Homo sapiens Probable phospholipid-transporting ATPase IIA (ATP9A) [O75110] (entries 1 to 187 of 374)

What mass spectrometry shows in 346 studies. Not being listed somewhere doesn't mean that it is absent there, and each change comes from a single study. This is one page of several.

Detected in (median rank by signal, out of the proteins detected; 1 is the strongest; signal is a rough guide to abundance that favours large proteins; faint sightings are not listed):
• iPSC-derived dopaminergic neurons; #380 of 8800 (1 study)
• prefrontal cortex; #750 of 8500 (1 study)
• white matter; #730 of 6900 (1 study)
• pancreatic neuroendocrine neoplasm; #820 of 7000 (1 study)
• perirhinal cortex; #730 of 4900 (1 study)
• iPSC-derived neural cells; #960 of 8300 (1 study)
• CA1 region of hippocampus; #830 of 5300 (1 study)
• iPSC-derived neurons; #1000 of 6900 (3 studies, 990 to 1700)
• entorhinal cortex; #880 of 4800 (1 study)
• valve interstitial cells; #1200 of 7600 (1 study)
• SK-BR-3 cells; #1100 of 5600 (1 study)
• pancreatic islets; #1100 of 4700 (3 studies, 740 to 3200)
• craniopharyngioma; #940 of 3600 (1 study)
• TT cells; #1400 of 8100 (1 study)
• sperm; #1200 of 5000 (3 studies, 830 to 5300)
• substantia nigra; #1200 of 5000 (2 studies)
• iPSC-derived neuronal cells; #1500 of 7600 (1 study)
• brain; #1200 of 4900 (4 studies, 890 to 1900)
• temporal cortex; #1200 of 4800 (2 studies, 1000 to 1500)
• proximal tubular epithelial cells; #1500 of 6400 (1 study)
• ovarian clear cell carcinoma cells; #1600 of 6100 (1 study)
• cerebral cortex; #1500 of 5500 (5 studies, 1300 to 2200)
• medulloblastoma tumor; #2000 of 8300 (1 study)
• skeletal muscle; #1600 of 5100 (1 study)
• COR-L24 cells; #2100 of 8500 (1 study)
• induced neurons; #1900 of 6400 (5 studies, 1000 to 3000)
• MCF7 and T47D cells; #2000 of 7400 (1 study)
• H441 cells; #2100 of 7600 (3 studies, 1800 to 2200)
• cortical organoids; #1700 of 4900 (4 studies, 1100 to 1900)
• hippocampal graft (Homo sapiens with Mus musculus); #2200 of 7600 (1 study)
• BT-474 cells; #2200 of 7700 (2 studies, 490 to 3900)
• cerebellum; #1600 of 3700 (3 studies, 1500 to 2300)
• NCI-H660 cells; #2500 of 9500 (1 study)
• BT-20 cells; #2000 of 6000 (2 studies, 1500 to 2500)
• MRC-5 cells; #2000 of 5900 (1 study)
• colon goblet cells; #2200 of 6800 (1 study)
• Purkinje cells; #1600 of 3400 (1 study)
• brainstem; #1700 of 4000 (1 study)
• MRC-5 cells (Homo sapiens with Simian adenovirus Y25 with Severe acute respiratory syndrome coronavirus 2); #2100 of 5900 (1 study)
• bile duct; #1900 of 4600 (1 study)
• VCaP cells; #2400 of 7100 (1 study)
• OV231 cells; #2400 of 7200 (1 study)
• olfactory bulb; #1700 of 3300 (1 study)
• pancreas; #2300 of 6200 (3 studies, 770 to 3100)
• T47D cells; #2300 of 6200 (2 studies, 1700 to 2900)
• iPSC-derived cortical neurons; #2100 of 5500 (2 studies, 700 to 3600)
• meninges; #1400 of 2400 (1 study)
• thoracic aorta; #2400 of 6800 (1 study)
• LNCaP AI cells; #2400 of 6700 (1 study)
• MFM223 and MDA-MB-231 cells; #2500 of 6900 (1 study)
• premotor cortex; #1800 of 3700 (1 study)
• dentate gyrus; #2100 of 4900 (1 study)
• Hs 578T cells; #2300 of 5800 (1 study)
• D283 Med cells; #3000 of 9600 (1 study)
• differentiated neural progenitor cells; #2400 of 5900 (1 study)
• Calu-3 cells (Homo sapiens with Severe acute respiratory syndrome coronavirus 2); #2700 of 7400 (4 studies, 2500 to 3100)
• pancreatic β-like cell spheroids; #1500 of 2400 (1 study)
• iPSC-derived midbrain dopaminergic neurons; #2600 of 6800 (2 studies, 1500 to 3700)
• kidney tubular epithelial cells; #3000 of 9200 (1 study)
• KYSE-270 cells; #2900 of 8300 (1 study)
• Calu-3 cells; #2800 of 7400 (2 studies, 2700 to 2800)
• transplanted colon organoids; #2200 of 4700 (1 study)
• urothelial tumoroids; #2000 of 3800 (1 study)
• OE33 cells; #2200 of 4600 (2 studies, 2100 to 2300)
• temporal artery; #2100 of 4200 (1 study)
• induced hepatocytes; #2500 of 5900 (1 study)
• endothelial colony forming cells; #3000 of 8300 (1 study)
• medulloblastoma; #2900 of 7700 (2 studies, 2000 to 3900)
• Caco-2 cells (Homo sapiens with Severe acute respiratory syndrome coronavirus 2); #2700 of 6300 (2 studies, 1900 to 3500)
• BT-549 cells; #2800 of 7000 (1 study)
• pheochromocytoma cells; #2000 of 3600 (1 study)
• Ewing sarcoma cells; #2900 of 7300 (1 study)
• RT-112 cells; #1700 of 2600 (1 study)
• midbrain organoids; #2300 of 4400 (2 studies, 1600 to 2900)
• N/TERT-1 keratinocytes; #2900 of 6900 (1 study)
• HPAC cells; #2700 of 6100 (1 study)
• 1321N1 cells; #3600 of 11000 (1 study)
• hippocampus; #2200 of 4200 (3 studies, 930 to 2300)
• cerebral organoids; #2800 of 6500 (6 studies, 1900 to 4200)
• MCF7 cells; #2900 of 6600 (13 studies, middle half 2500 to 3200)
• NB1 cells; #3200 of 8300 (2 studies, 2000 to 4400)
• AsPC-1 cells; #2900 of 6700 (1 study)
• PC-3 cells; #3000 of 6900 (7 studies, 240 to 5100)
• dermal microvascular endothelial cells; #2900 of 6500 (1 study)
• honeycomb cyst airway; #2200 of 3500 (1 study)
• LNCaP cells; #2900 of 6300 (3 studies, 1400 to 3700)
• gingival fibroblasts (Homo sapiens with Human alphaherpesvirus 1); #2600 of 5200 (1 study)
• exocrine pancreas parenchyma; #2800 of 5900 (1 study)
• PSN1 cells; #3500 of 8900 (1 study)
• PEO1 cells; #2900 of 6300 (1 study)
• organotypic epidermis; #3000 of 6700 (1 study)
• neurons; #2800 of 5800 (1 study)
• skin fibroblasts; #2800 of 5700 (3 studies, 2700 to 3400)
• colon; #2800 of 5600 (2 studies, 1300 to 4200)
• breast tumor; #2600 of 4900 (3 studies, 2500 to 3300)
• A549 cells (Homo sapiens with Simian adenovirus Y25 with Severe acute respiratory syndrome coronavirus 2); #3000 of 6400 (1 study)
• AGS cells; #3000 of 6400 (2 studies, 2800 to 3300)
• ARPE-19 cells; #3500 of 8300 (1 study)
• coronary artery smooth muscle cells; #2300 of 3700 (2 studies, 2300 to 2400)
• fibroblasts (Homo sapiens with Human betaherpesvirus 5); #3200 of 6900 (1 study)
• GAMG cells; #3100 of 6600 (1 study)
• HT-29 cells; #3500 of 8000 (4 studies, 540 to 4500)
• exocrine pancreas; #3300 of 6700 (1 study)
• blood neutrophils; #2800 of 5000 (1 study)
• synovial membrane; #3300 of 7000 (1 study)
• SW480 cells; #3500 of 7700 (4 studies, 2000 to 5900)
• occipital artery; #2600 of 4200 (1 study)
• hepatic stellate cells; #3300 of 6400 (1 study)
• GSC456 glioblastoma stem cells; #3400 of 7000 (1 study)
• Capan-2 cells; #2800 of 4900 (1 study)
• pancreatic stroma; #3000 of 5300 (1 study)
• KCNR cells; #3900 of 8700 (1 study)
• breast; #3500 of 7300 (1 study)
• double-positive cells; #3100 of 5800 (1 study)
• Ishikawa cells; #3400 of 6800 (1 study)
• retinal pigment epithelium; #3500 of 7100 (1 study)
• HPAF-II cells; #2900 of 4900 (1 study)
• KM12C cells; #3400 of 6800 (1 study)
• osteoblasts; #3500 of 7100 (1 study)
• cervical squamous cell carcinoma cells; #3300 of 6300 (1 study)
• glioblastoma cells; #3600 of 7200 (3 studies, 1800 to 5900)
• MDA-MB-231-LM2 cells; #3100 of 5600 (1 study)
• dermal fibroblasts; #3400 of 6400 (3 studies, 3100 to 4500)
• KM12SM cells; #3500 of 6700 (1 study)
• SUM159PT cells; #3400 of 6400 (2 studies, 2200 to 4600)
• cultured adipocytes; #3300 of 6000 (1 study)
• fibroblasts; #3500 of 6800 (3 studies, 2900 to 4200)
• frontal cortex; #3200 of 5500 (2 studies, 1700 to 4700)
• iPSC-derived astrocytes (Homo sapiens with JC polyomavirus); #3800 of 7600 (1 study)
• lung; #4300 of 9800 (2 studies, 2700 to 5900)
• prostate cancer cells; #4300 of 9600 (1 study)
• liver spheroids; #3400 of 5900 (1 study)
• esophagus; #3400 of 5900 (2 studies, 3000 to 3800)
• HT-1080 cells; #4200 of 8900 (1 study)
• Caco-2 cells; #3500 of 6300 (2 studies)
• LS180 cells; #4700 of 11000 (1 study)
• hESC-derived organoids; #3800 of 7200 (1 study)
• KM12 cells; #3700 of 6700 (1 study)
• colorectal tumor; #4500 of 10000 (1 study)
• SU.86.86 cells; #4000 of 7900 (1 study)
• blood outgrowth endothelial cells; #4100 of 8300 (1 study)
• lung endothelial cells; #4200 of 8500 (1 study)
• mesangial cells; #3800 of 6800 (1 study)
• pancreatic tumor; #4100 of 8200 (2 studies, 4100 to 4200)
• A549-ACE2 cells (Homo sapiens with Severe acute respiratory syndrome coronavirus 2); #3200 of 4800 (1 study)
• QBI-293 cells; #3800 of 7000 (1 study)
• kidney endothelial cells; #4200 of 8500 (1 study)
• A549-ACE2 cells (Homo sapiens with Severe acute respiratory syndrome-related coronavirus); #3200 of 4800 (1 study)
• MCF10A cells; #4000 of 7500 (2 studies, 2200 to 5800)
• SH-SY5Y cells; #4400 of 9000 (6 studies, 3500 to 6100)
• colorectal cancer organoids; #3700 of 6200 (1 study)
• iPSC-derived cardioids; #3200 of 4600 (1 study)
• articular chondrocytes; #4000 of 7200 (1 study)
• liver endothelial cells; #4400 of 8400 (1 study)
• 1BR3-hTERT cells; #4100 of 7400 (1 study)
• liver metastasis; #4000 of 7000 (1 study)
• MAST109 cells; #4500 of 8700 (1 study)
• OVCAR-3 cells; #4500 of 8700 (2 studies, 3000 to 5900)
• cultured breast cell line; #4000 of 6900 (1 study)
• mammary xenograft tumor (Homo sapiens with Mus musculus); #4300 of 8100 (1 study)
• A2780 cells; #4100 of 7300 (1 study)
• brain microvascular endothelial cells; #3900 of 6500 (2 studies, 3500 to 4400)
• MDA-MB-231 cells; #4400 of 8200 (2 studies, 3300 to 5500)
• patient-derived tumoroids; #3900 of 6600 (1 study)
• Hep3B2.1-7 cells; #3900 of 6600 (1 study)
• fibroblasts (Homo sapiens with Murine respirovirus); #4200 of 7300 (1 study)
• SW620 cells; #4000 of 6800 (1 study)
• synovial fibroblasts; #3800 of 6000 (1 study)
• germinal vesicle oocytes; #3800 of 6000 (1 study)
• A549 cells (Homo sapiens with Influenza A virus); #4600 of 8800 (2 studies, 4000 to 5200)
• iPSC-derived astrocytes; #4100 of 6900 (3 studies, 2200 to 4200)
• Mast97 cells; #4600 of 8700 (1 study)
• brain endothelial cells; #4600 of 8500 (1 study)
• A549 cells; #4300 of 7500 (10 studies, middle half 3300 to 5100)
• skin organoid epidermis; #4200 of 7100 (1 study)
• colon organoids; #4400 of 7500 (1 study)
• 22Rv1 cells; #3900 of 6000 (2 studies, 3400 to 4400)
• liver sinusoidal endothelial cells; #4200 of 6800 (1 study)
• U2OS cells; #4600 of 8300 (4 studies, 4200 to 6700)
• Huh7 cells; #4600 of 8200 (5 studies, 4500 to 5500)
• U-87 MG cells; #4500 of 7900 (2 studies, 4000 to 5000)
• OV81.2 cells; #4300 of 7200 (1 study)
• mesenchymal stem cells; #4200 of 6800 (1 study)
• aortic endothelial cells; #4800 of 8600 (1 study)
• Huh7 cells (Homo sapiens with Severe acute respiratory syndrome coronavirus 2); #4500 of 7600 (1 study)
• HCCLM3 cells; #4000 of 5800 (1 study)
• cancer cell lines; #4200 of 6600 (1 study)